## NUP93 (Nuclear pore complex protein Nup93) in Bos taurus

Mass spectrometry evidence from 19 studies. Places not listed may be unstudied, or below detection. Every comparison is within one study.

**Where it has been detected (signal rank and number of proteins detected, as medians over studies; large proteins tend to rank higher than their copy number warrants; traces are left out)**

* MDBK cells (Bos taurus with Caprine alphaherpesvirus 1) [rank 240 of 3100 (1 study)]
* MDBK cells [rank 240 of 3100 (1 study)]
* arcuate nucleus [rank 730 of 4300 (1 study)]
* rumen epithelium [rank 630 of 3000 (1 study)]
* anterior pituitary [rank 990 of 3800 (1 study)]
* kidney [rank 1300 of 5200 (1 study)]
* blastocyst [rank 880 of 2200 (2 studies, 870 to 890)]
* myoblasts [rank 1400 of 4800 (1 study)]
* embryo [rank 890 of 1700 (1 study)]
* 8-12 cell embryo [rank 870 of 1600 (1 study)]
* cumulus cells [rank 1000 of 2100 (1 study)]
* testis [rank 1600 of 4400 (1 study)]
* sperm [rank 990 of 1700 (3 studies, 780 to 1000)]
* peripheral blood lymphocytes [rank 1100 of 1900 (1 study)]
* 4-6 cell embryo [rank 1000 of 1600 (1 study)]
* granulosa cells [rank 1800 of 4100 (1 study)]
* corpus luteum [rank 1200 of 1700 (1 study)]
* soft palate epithelial cells (Bos taurus with Foot-and-mouth disease virus) [rank 1500 of 2400 (1 study)]
* submandibular gland [rank 1900 of 3100 (1 study)]